ATP7A (Copper-transporting ATPase 1), Bos taurus

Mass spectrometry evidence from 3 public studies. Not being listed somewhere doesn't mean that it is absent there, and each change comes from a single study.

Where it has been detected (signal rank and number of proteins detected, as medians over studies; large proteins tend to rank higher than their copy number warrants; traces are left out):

* granulosa cells; no. 2000 of 4100 (1 study)
* myoblasts; no. 2200 of 4800 (1 study)
* kidney; no. 3200 of 5200 (1 study)